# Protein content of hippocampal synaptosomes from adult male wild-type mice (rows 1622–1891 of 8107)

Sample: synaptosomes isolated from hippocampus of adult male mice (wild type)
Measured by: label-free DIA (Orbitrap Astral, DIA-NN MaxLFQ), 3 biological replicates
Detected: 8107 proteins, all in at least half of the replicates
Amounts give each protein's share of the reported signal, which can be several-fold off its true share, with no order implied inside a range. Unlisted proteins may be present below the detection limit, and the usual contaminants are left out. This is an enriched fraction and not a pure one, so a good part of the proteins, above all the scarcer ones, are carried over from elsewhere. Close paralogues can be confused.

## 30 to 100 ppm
2310061I04Rik
2900026A02Rik
ATP-binding cassette sub-family D member 2 (Abcd2); annotated in: peroxisome
ATP-binding cassette sub-family D member 3 (Abcd3); annotated in: peroxisome
Actin-binding LIM protein 2 (Ablim2); annotated in: cytoplasm
Isobutyryl-CoA dehydrogenase, mitochondrial (Acad8); annotated in: mitochondrion
Angiotensin-converting enzyme (Ace); annotated in: cell membrane and cytoplasm
Alpha-actinin-2 (Actn2); annotated in: cytoplasm and myofibril
Adenylate cyclase type 9 (Adcy9); annotated in: cell membrane
Adenylosuccinate synthetase isozyme 2 (Adss2); annotated in: cytoplasm and mitochondrion
Arf-GAP with GTPase, ANK repeat and PH domain-containing protein 1 (Agap1); annotated in: cytoplasm
1-acyl-sn-glycerol-3-phosphate acyltransferase gamma (Agpat3); annotated in: endoplasmic reticulum and nucleus
Apical junction component 1 homolog (Ajm1); annotated in: apical cell membrane and cell projection
Aldehyde dehydrogenase family 3 member A2 (Aldh3a2); annotated in: membrane and microsome membrane
4-trimethylaminobutyraldehyde dehydrogenase (Aldh9a1); annotated in: cytoplasm and cytosol
Anaphase-promoting complex subunit 1 (Anapc1)
Adenomatous polyposis coli protein (Apc); annotated in: cell junction and adherens junction
ADP-ribosylation factor 4 (Arf4); annotated in: Golgi and membrane
Arfaptin-2 (Arfip2); annotated in: Golgi
Rho guanine nucleotide exchange factor 2 (Arhgef2); annotated in: cytoplasm and cytoskeleton
ADP-ribosylation factor-like protein 3 (Arl3); annotated in: Golgi and cytoplasm
Armadillo repeat-containing protein 10 (Armc10); annotated in: endoplasmic reticulum and mitochondrion
Armadillo-like helical domain-containing protein 3 (Armh3); annotated in: Golgi and cytoplasm
Arf-GAP with SH3 domain, ANK repeat and PH domain-containing protein 1 (Asap1); annotated in: cytoplasm and membrane
Bifunctional purine biosynthesis protein ATIC (Atic); annotated in: cytoplasm and cytosol
ATP synthase peripheral stalk subunit F6, mitochondrial (Atp5pf); annotated in: mitochondrion
B-cell receptor-associated protein 31 (Bcap31); annotated in: endoplasmic reticulum
BCAS3 microtubule associated cell migration factor (Bcas3); annotated in: nucleus and cytoplasm
Brain-enriched guanylate kinase-associated protein (Begain); annotated in: cytoplasm and membrane
Vesicle transport protein SEC20 (Bnip1); annotated in: endoplasmic reticulum and mitochondrion
BRI3-binding protein (Bri3bp); annotated in: mitochondrion
Serine/threonine-protein kinase BRSK1 (Brsk1); annotated in: cytoplasm and nucleus
Serine/threonine-protein kinase BRSK2 (Brsk2); annotated in: cytoplasm and cytoskeleton
Complement C1q subcomponent subunit A (C1qa); annotated in: secreted and cell surface
Voltage-dependent P/Q-type calcium channel subunit alpha-1A (Cacna1a); annotated in: cell membrane
Voltage-dependent R-type calcium channel subunit alpha-1E (Cacna1e); annotated in: membrane
Multifunctional protein CAD (Cad); annotated in: cytoplasm and nucleus
Caprin-1 (Caprin1); annotated in: cytoplasm and cytoplasmic ribonucleoprotein granule
F-actin-capping protein subunit alpha-1 (Capza1); annotated in: cytoplasm and cytoskeleton
3-oxoacyl-[acyl-carrier-protein] reductase (Cbr4); annotated in: mitochondrion
Serine/threonine-protein kinase MRCK alpha (Cdc42bpa); annotated in: cytoplasm and cell projection
Neural cell adhesion molecule L1-like protein (Chl1); annotated in: cell membrane and secreted
Charged multivesicular body protein 6 (Chmp6); annotated in: endomembrane system and endosome membrane
Muscarinic acetylcholine receptor M1 (Chrm1); annotated in: cell membrane and postsynaptic cell membrane
Clathrin interactor 1 (Clint1); annotated in: cytoplasm and perinuclear region
Mitochondrial disaggregase (Clpb); annotated in: mitochondrion
Clusterin (Clu); annotated in: secreted and nucleus
UMP-CMP kinase 2, mitochondrial (Cmpk2); annotated in: mitochondrion
Coatomer subunit gamma-2 (Copg2); annotated in: cytoplasm and cytosol
COP9 signalosome complex subunit 6 (Cops6); annotated in: cytoplasm and nucleus
COP9 signalosome complex subunit 8 (Cops8); annotated in: cytoplasm and nucleus
Copine-1 (Cpne1); annotated in: nucleus and cytoplasm
Rootletin (Crocc); annotated in: cytoplasm and cytoskeleton
Quinone oxidoreductase (Cryz); annotated in: cytoplasm
Cullin-3 (Cul3); annotated in: nucleus and Golgi
Cullin-4B (Cul4b); annotated in: cytoplasm and nucleus
Cholesterol 24-hydroxylase (Cyp46a1); annotated in: endoplasmic reticulum and microsome membrane
Dephospho-CoA kinase domain-containing protein (Dcakd)
DNA damage-binding protein 1 (Ddb1); annotated in: cytoplasm and nucleus
ATP-dependent RNA helicase DDX3X (Ddx3x); annotated in: cell membrane and nucleus
Diacylglycerol kinase gamma (Dgkg); annotated in: membrane and cytoplasm
Aspartyl aminopeptidase (Dnpep); annotated in: cytoplasm
Dedicator of cytokinesis protein 10 (Dock10); annotated in: nucleus and cytoplasm
Dedicator of cytokinesis protein 4 (Dock4); annotated in: cell membrane and cytoplasm
Deoxyuridine 5'-triphosphate nucleotidohydrolase (Dut); annotated in: nucleus
Cytoplasmic dynein 1 light intermediate chain 2 (Dync1li2); annotated in: cytoplasm and cytoskeleton
Dynein light chain roadblock-type 1 (Dynlrb1); annotated in: cytoplasm and cytoskeleton
Ethylmalonyl-CoA decarboxylase (Echdc1); annotated in: cytoplasm and cytosol
Protein EFR3 homolog A (Efr3a); annotated in: cell membrane and cytoplasm
Eukaryotic translation initiation factor 2 subunit 3, X-linked (Eif2s3x); annotated in: cytoplasm and cytosol
Eukaryotic translation initiation factor 4E (Eif4e); annotated in: cytoplasm and p-body
EARP and GARP complex-interacting protein 1 (Eipr1); annotated in: Golgi
Protein phosphatase 1 regulatory subunit 29 (Elfn2); annotated in: membrane
ELMO domain-containing protein 1 (Elmod1)
Ectonucleoside triphosphate diphosphohydrolase 2 (Entpd2); annotated in: cell membrane
Epidermal growth factor receptor substrate 15-like 1 (Eps15l1); annotated in: cell membrane and nucleus
Endoplasmic reticulum-Golgi intermediate compartment protein 1 (Ergic1); annotated in: endoplasmic reticulum and Golgi
Persulfide dioxygenase ETHE1, mitochondrial (Ethe1); annotated in: cytoplasm and nucleus
Exocyst complex component 1 (Exoc1); annotated in: midbody and midbody ring
Exocyst complex component 3 (Exoc3); annotated in: cytoplasm and perinuclear region
Exocyst complex component 8 (Exoc8); annotated in: cytoplasm and perinuclear region
Protein FAM177A1 (Fam177a1)
Phenylalanine--tRNA ligase beta subunit (Farsb); annotated in: cytoplasm
F-BAR domain only protein 2 (Fcho2); annotated in: membrane and clathrin-coated pit
Peptidyl-prolyl cis-trans isomerase FKBP4 (Fkbp4); annotated in: cytoplasm and cytosol
Lysosomal alpha-glucosidase (Gaa); annotated in: lysosome
Gamma-aminobutyric acid receptor subunit beta-2 (Gabrb2); annotated in: postsynaptic cell membrane and cell membrane
Glycine--tRNA ligase (Gars1); annotated in: cytoplasm and mitochondrion
Glutaryl-CoA dehydrogenase, mitochondrial (Gcdh); annotated in: mitochondrion
GMP reductase 2 (Gmpr2)
Guanine nucleotide-binding protein G(i) subunit alpha-3 (Gnai3); annotated in: cytoplasm and cell membrane
Glutathione peroxidase 1 (Gpx1); annotated in: cytoplasm and mitochondrion
Metabotropic glutamate receptor 7 (Grm7); annotated in: cell membrane
Eukaryotic peptide chain release factor GTP-binding subunit ERF3A (Gspt1)
Eukaryotic peptide chain release factor GTP-binding subunit ERF3B (Gspt2); annotated in: cytoplasm
Glutathione reductase, mitochondrial (Gsr); annotated in: mitochondrion and cytoplasm
Glutathione S-transferase omega-1 (Gsto1); annotated in: cytoplasm and cytosol
Maleylacetoacetate isomerase (Gstz1); annotated in: cytoplasm
Gucy1a2
Very-long-chain (3R)-3-hydroxyacyl-CoA dehydratase 2 (Hacd2); annotated in: endoplasmic reticulum
Potassium/sodium hyperpolarization-activated cyclic nucleotide-gated channel 1 (Hcn1); annotated in: cell membrane
Haloacid dehalogenase-like hydrolase domain-containing protein 3 (Hdhd3)
Vigilin (Hdlbp); annotated in: cytoplasm and nucleus
Heme-binding protein 1 (Hebp1); annotated in: cytoplasm
Hepatocyte growth factor-regulated tyrosine kinase substrate (Hgs); annotated in: cytoplasm and early endosome membrane
Adenosine 5'-monophosphoramidase HINT3 (Hint3); annotated in: cytoplasm and nucleus
Heterogeneous nuclear ribonucleoprotein F (Hnrnpf); annotated in: nucleus and nucleoplasm
Hnrnpr
Heat shock 70 kDa protein 1B (Hspa1b); annotated in: cytoplasm and cytoskeleton
Integrin alpha-M (Itgam); annotated in: cell membrane and membrane raft
Junctional adhesion molecule C (Jam3); annotated in: cell membrane and cell junction
Lysine--tRNA ligase (Kars1); annotated in: cytoplasm and cytosol
Potassium voltage-gated channel subfamily A member 2 (Kcna2); annotated in: cell membrane and membrane
ATP-sensitive inward rectifier potassium channel 10 (Kcnj10); annotated in: membrane and basolateral cell membrane
G protein-activated inward rectifier potassium channel 1 (Kcnj3); annotated in: membrane
G protein-activated inward rectifier potassium channel 2 (Kcnj6); annotated in: membrane
Potassium voltage-gated channel subfamily KQT member 2 (Kcnq2); annotated in: cell membrane
BTB/POZ domain-containing protein KCTD4 (Kctd4)
BTB/POZ domain-containing protein KCTD8 (Kctd8); annotated in: presynaptic cell membrane and postsynaptic cell membrane
Kinesin-like protein KIF3A (Kif3a); annotated in: cytoplasm and cytoskeleton
Kinesin light chain 1 (Klc1); annotated in: cell projection and growth cone
Kelch-like protein 3 (Klhl3); annotated in: cytoplasm and cytosol
Serine beta-lactamase-like protein LACTB, mitochondrial (Lactb); annotated in: mitochondrion
Leucine--tRNA ligase, cytoplasmic (Lars1); annotated in: cytoplasm
Probable leucine--tRNA ligase, mitochondrial (Lars2); annotated in: mitochondrion
Leucine-rich repeat LGI family member 2 (Lgi2); annotated in: secreted
Lrrc10b
Leucine-rich repeat transmembrane neuronal protein 1 (Lrrtm1); annotated in: cell membrane and postsynaptic cell membrane
Leukotriene A-4 hydrolase (Lta4h); annotated in: cytoplasm
Macf1
Mitogen-activated protein kinase kinase kinase kinase 4 (Map4k4); annotated in: cytoplasm
E3 ubiquitin-protein ligase MARCHF5 (Marchf5); annotated in: mitochondrion and endoplasmic reticulum
S-adenosylmethionine synthase isoform type-2 (Mat2a)
Membrane-bound acylglycerophosphatidylinositol O-acyltransferase MBOAT7 (Mboat7); annotated in: endoplasmic reticulum
Malonyl-CoA-acyl carrier protein transacylase, mitochondrial (Mcat); annotated in: mitochondrion
Methylcrotonoyl-CoA carboxylase beta chain, mitochondrial (Mccc2); annotated in: mitochondrion
Malectin (Mlec); annotated in: endoplasmic reticulum
Large ribosomal subunit protein mL39 (Mrpl39); annotated in: mitochondrion
Small ribosomal subunit protein uS2m (Mrps2); annotated in: mitochondrion
C-1-tetrahydrofolate synthase, cytoplasmic (Mthfd1); annotated in: cytoplasm
Mitochondrial transcription rescue factor 1 (Mtres1); annotated in: mitochondrion
Major vault protein (Mvp); annotated in: cytoplasm and nucleus
Myeloid-associated differentiation marker (Myadm); annotated in: membrane
Myb-binding protein 1A (Mybbp1a); annotated in: nucleus and nucleolus
Unconventional myosin-XVIIIa (Myo18a); annotated in: Golgi and cytoplasm
Unconventional myosin-VI (Myo6); annotated in: Golgi and nucleus
Neurobeachin (Nbea); annotated in: membrane and endomembrane system
NCK-interacting protein with SH3 domain (Nckipsd); annotated in: nucleus
Nucleolin (Ncl); annotated in: nucleus and nucleolus
Nicastrin (Ncstn); annotated in: membrane and cytoplasmic vesicle membrane
Complex I intermediate-associated protein 30, mitochondrial (Ndufaf1); annotated in: mitochondrion
N-terminal EF-hand calcium-binding protein 2 (Necab2); annotated in: cytoplasm and cell projection
Nectin-1 (Nectin1); annotated in: cell membrane and cell junction
Protein Niban 2 (Niban2); annotated in: cytoplasm and cytosol
NIF3-like protein 1 (Nif3l1); annotated in: cytoplasm and nucleus
Protein NipSnap homolog 3B (Nipsnap3b); annotated in: cytoplasm and cytosol
Glycylpeptide N-tetradecanoyltransferase 1 (Nmt1); annotated in: cytoplasm and cytosol
BOS complex subunit NOMO1 (Nomo1); annotated in: endoplasmic reticulum
Neuropilin-1 (Nrp1); annotated in: mitochondrion and cell membrane
NSFL1 cofactor p47 (Nsfl1c); annotated in: nucleus and Golgi
NT-3 growth factor receptor (Ntrk3); annotated in: membrane
Nuclear migration protein nudC (Nudc); annotated in: cytoplasm and cytoskeleton
Opalin (Opalin); annotated in: cell membrane
Oxysterol-binding protein-related protein 1 (Osbpl1a); annotated in: late endosome
Platelet-activating factor acetylhydrolase IB subunit alpha1 (Pafah1b3); annotated in: cytoplasm
Bifunctional phosphoribosylaminoimidazole carboxylase/phosphoribosylaminoimidazole succinocarboxamide synthetase (Paics)
Pcdhgc5
Dual specificity calcium/calmodulin-dependent 3',5'-cyclic nucleotide phosphodiesterase 1B (Pde1b); annotated in: cytoplasm and cytosol
3-phosphoinositide-dependent protein kinase 1 (Pdpk1); annotated in: cytoplasm and nucleus
Peroxisomal biogenesis factor 19 (Pex19); annotated in: cytoplasm and peroxisome
6-phosphogluconolactonase (Pgls); annotated in: cytoplasm
PIH1 domain-containing protein 1 (Pih1d1); annotated in: nucleus
Membrane-associated phosphatidylinositol transfer protein 2 (Pitpnm2); annotated in: endomembrane system and cytoplasm
Serine/threonine-protein kinase N1 (Pkn1); annotated in: cytoplasm and nucleus
Plakophilin-2 (Pkp2); annotated in: nucleus and cell junction
1-phosphatidylinositol 4,5-bisphosphate phosphodiesterase eta-2 (Plch2); annotated in: cytoplasm and cell membrane
PI-PLC X domain-containing protein 3 (Plcxd3); annotated in: cytoplasm
Phospholipid phosphatase-related protein type 2 (Plppr2); annotated in: membrane
Plexin-B2 (Plxnb2); annotated in: cell membrane
Peptidyl-prolyl cis-trans isomerase F, mitochondrial (Ppif); annotated in: mitochondrion
Ppp1r9a
PRA1 family protein 2 (Praf2); annotated in: endosome membrane
Prostamide/prostaglandin F synthase (Prxl2b); annotated in: cytoplasm and cytosol
26S proteasome regulatory subunit 7 (Psmc2); annotated in: cytoplasm
26S proteasome regulatory subunit 6B (Psmc4); annotated in: cytoplasm and nucleus
26S proteasome regulatory subunit 8 (Psmc5); annotated in: cytoplasm and nucleus
26S proteasome non-ATPase regulatory subunit 1 (Psmd1)
26S proteasome non-ATPase regulatory subunit 6 (Psmd6)
26S proteasome non-ATPase regulatory subunit 8 (Psmd8)
26S proteasome non-ATPase regulatory subunit 9 (Psmd9)
Prostaglandin F2 receptor negative regulator (Ptgfrn); annotated in: endoplasmic reticulum and Golgi
Protein tyrosine phosphatase type IVA 2 (Ptp4a2); annotated in: cell membrane and early endosome
Tyrosine-protein phosphatase non-receptor type 23 (Ptpn23); annotated in: nucleus and cytoplasm
Tyrosine-protein phosphatase non-receptor type 9 (Ptpn9); annotated in: cytoplasm
Ras-related protein Rab-15 (Rab15); annotated in: cell membrane
Ras-related protein Rab-8A (Rab8a); annotated in: cell membrane and Golgi
Rab GTPase-binding effector protein 1 (Rabep1); annotated in: cytoplasm and early endosome
Ral GTPase-activating protein subunit beta (Ralgapb)
Rap guanine nucleotide exchange factor 2 (Rapgef2); annotated in: cytoplasm and perinuclear region
Raph1
Rasgef1a
Calcipressin-1 (Rcan1)
Regulator of G-protein signaling 14 (Rgs14); annotated in: nucleus and pml body
Regulator of G-protein signaling 7-binding protein (Rgs7bp); annotated in: nucleus and cytoplasm
GTP-binding protein Rheb (Rheb); annotated in: endomembrane system and lysosome
RIMS-binding protein 2 (Rimbp2); annotated in: cell membrane and synapse
E3 ubiquitin-protein ligase RNF130 (Rnf130); annotated in: membrane and cytoplasm
E3 ubiquitin-protein ligase RNF14 (Rnf14); annotated in: cytoplasm and nucleus
Large ribosomal subunit protein eL42 (Rpl36a); annotated in: cytoplasm
Large ribosomal subunit protein eL39 (Rpl39); annotated in: cytoplasm
Small ribosomal subunit protein eS28 (Rps28); annotated in: cytoplasm and cytosol
Sphingosine 1-phosphate receptor 1 (S1pr1); annotated in: cell membrane and endosome
Sodium channel regulatory subunit beta-1 (Scn1b); annotated in: cell membrane and perikaryon
Protein transport protein Sec61 subunit alpha isoform 1 (Sec61a1); annotated in: endoplasmic reticulum
Serpin B6 (Serpinb6); annotated in: cytoplasm
Protein shisa-7 (Shisa7); annotated in: postsynaptic density membrane
Mitochondrial coenzyme A transporter SLC25A42 (Slc25a42); annotated in: mitochondrion
Zinc transporter ZIP10 (Slc39a10); annotated in: cell membrane and apical cell membrane
Asc-type amino acid transporter 1 (Slc7a10); annotated in: cell membrane
Stromal membrane-associated protein 2 (Smap2); annotated in: cytoplasm
Sorting nexin-27 (Snx27); annotated in: early endosome membrane and cytoplasm
Sortilin (Sort1); annotated in: Golgi and endosome membrane
Single-stranded DNA-binding protein, mitochondrial (Ssbp1); annotated in: mitochondrion
Serine-threonine kinase receptor-associated protein (Strap); annotated in: cytoplasm and nucleus
Striatin-3 (Strn3); annotated in: cytoplasm and membrane
Dolichyl-diphosphooligosaccharide--protein glycosyltransferase subunit STT3B (Stt3b); annotated in: endoplasmic reticulum
Syntaxin-16 (Stx16); annotated in: Golgi
Syntaxin-binding protein 6 (Stxbp6); annotated in: cytoplasm and membrane
Sulfotransferase 4A1 (Sult4a1); annotated in: cytoplasm
Small ubiquitin-related modifier 2 (Sumo2); annotated in: nucleus and pml body
Small ubiquitin-related modifier 3 (Sumo3); annotated in: cytoplasm and nucleus
Synaptotagmin-12 (Syt12); annotated in: cytoplasmic vesicle and secretory vesicle
Synaptotagmin-2 (Syt2); annotated in: cytoplasmic vesicle and secretory vesicle
Transgelin (Tagln); annotated in: cytoplasm
Serine/threonine-protein kinase TBK1 (Tbk1); annotated in: cytoplasm
Serotransferrin (Tf); annotated in: secreted
Mitochondrial import inner membrane translocase subunit Tim23 (Timm23); annotated in: mitochondrion
Transmembrane 9 superfamily member 3 (Tm9sf3); annotated in: membrane
Transmembrane protein 126A (Tmem126a); annotated in: mitochondrion
Thymosin beta-4 (Tmsb4x); annotated in: cytoplasm and cytoskeleton
Transportin-2 (Tnpo2); annotated in: cytoplasm and nucleus
Mitochondrial import receptor subunit TOM40B (Tomm40l); annotated in: mitochondrion
Tropomyosin alpha-4 chain (Tpm4); annotated in: cytoplasm and cytoskeleton
Trafficking protein particle complex subunit 6B (Trappc6b); annotated in: Golgi and endoplasmic reticulum
Triple functional domain protein (Trio); annotated in: cytoplasm and cell projection
Translin (Tsn); annotated in: cytoplasm and nucleus
Transthyretin (Ttr); annotated in: secreted
Protein tweety homolog 3 (Ttyh3); annotated in: cell membrane
Thioredoxin domain-containing protein 5 (Txndc5); annotated in: endoplasmic reticulum
Thioredoxin reductase 2, mitochondrial (Txnrd2); annotated in: mitochondrion
Ubiquilin-2 (Ubqln2); annotated in: cytoplasm and nucleus
E3 ubiquitin-protein ligase UBR4 (Ubr4); annotated in: cytoplasm and cytoskeleton
Ubiquitin carboxyl-terminal hydrolase isozyme L3 (Uchl3); annotated in: cytoplasm
Netrin receptor UNC5A (Unc5a); annotated in: cell membrane and membrane raft
Ubiquitin carboxyl-terminal hydrolase 9X (Usp9x); annotated in: cytoplasm and cytosol
Valine--tRNA ligase (Vars1)
Synaptic vesicle membrane protein VAT-1 homolog-like (Vat1l)
Prefoldin subunit 3 (Vbp1); annotated in: cytoplasm and nucleus
Vacuolar ATPase assembly integral membrane protein Vma21 (Vma21); annotated in: endoplasmic reticulum and cytoplasmic vesicle
Vps13d
Vacuolar protein sorting-associated protein 26A (Vps26a); annotated in: cytoplasm and endosome membrane
Vam6/Vps39-like protein (Vps39); annotated in: cytoplasm and lysosome
Vacuolar protein sorting-associated protein 45 (Vps45); annotated in: Golgi and endosome membrane
Vacuolar protein sorting-associated protein 53 homolog (Vps53); annotated in: Golgi and endosome membrane
Vacuolar protein sorting-associated protein VTA1 homolog (Vta1); annotated in: cytoplasm and endosome membrane
Actin-binding protein WASF3 (Wasf3); annotated in: cytoplasm and cytoskeleton
WW domain-binding protein 2 (Wbp2); annotated in: cytoplasm and nucleus
WAS/WASL-interacting protein family member 3 (Wipf3); annotated in: cytoplasm
Xaa-Pro aminopeptidase 1 (Xpnpep1); annotated in: cytoplasm and cytosol
YEATS domain-containing protein 2 (Yeats2); annotated in: nucleus